## Human blood serum compared with plasma

Serum is obtained by letting blood clot, whereas plasma is taken from blood kept fluid with an anticoagulant. During clotting thrombin turns fibrinogen into a fibrin mesh, factor XIII cross-links it, and activated platelets release the contents of their granules. The comparison shows which protein levels depend on the choice of sample type, a known source of bias in biomarker studies.

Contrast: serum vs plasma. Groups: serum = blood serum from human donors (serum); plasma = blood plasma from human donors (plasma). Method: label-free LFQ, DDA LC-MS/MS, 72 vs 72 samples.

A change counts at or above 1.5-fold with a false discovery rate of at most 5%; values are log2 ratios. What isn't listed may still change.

Of 552 proteins compared, 12 were higher and 10 lower in “serum” than in “plasma”.

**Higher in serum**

| symbol | name | log2 fold change | same direction in |
| --- | --- | --- | --- |
| PPBP | Platelet basic protein | +2.2 | 72/72 |
| IGLC7 | Immunoglobulin lambda constant 7 | +1.9 | 72/72 |
| THBS1 | Thrombospondin-1 | +1.8 | 72/72 |
| MET | Hepatocyte growth factor receptor | +1.8 | 71/72 |
| TLN1 | Talin-1 | +1.3 | 70/72 |
| ALCAM | CD166 antigen | +1.2 | 71/72 |
| C1RL | Complement C1r subcomponent-like protein | +1.1 | 72/72 |
| IGLL5 |  | +1.0 | 71/72 |
| GP1BA | Platelet glycoprotein Ib alpha chain | +0.8 | 70/72 |
| HSPG2 | Basement membrane-specific heparan sulfate proteoglycan core protein | +0.7 | 68/72 |
| FLNA | Filamin-A | +0.7 | 66/72 |
| TNXB | Tenascin-X | +0.6 | 65/72 |

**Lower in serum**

| gene name | protein name | log2 fold change | same direction in |
| --- | --- | --- | --- |
| FGG | Fibrinogen gamma chain | -8.4 | 72/72 |
| FGB | Fibrinogen beta chain | -7.8 | 72/72 |
| FGA | Fibrinogen alpha chain | -5.7 | 72/72 |
| SERPINA5 | Plasma serine protease inhibitor | -2.5 | 72/72 |
| F13A1 | Coagulation factor XIII A chain | -2.1 | 72/72 |
| SERPINC1 | Antithrombin-III | -1.3 | 72/72 |
| ECM1 | Extracellular matrix protein 1 | -1.1 | 72/72 |
| GHR | Growth hormone receptor | -0.9 | 58/70 |
| FN1 | Fibronectin | -0.9 | 70/72 |
| F11 | Coagulation factor XI | -0.6 | 71/72 |

The three fibrinogen chains are far lower in serum, along with factor XIII A chain and two protease inhibitors (plasma serine protease inhibitor and antithrombin-III), reflecting their consumption or trapping in the clot. Higher in serum are platelet proteins such as platelet basic protein, thrombospondin-1, talin-1, filamin-A and glycoprotein Ib alpha, released when platelets are activated during clotting.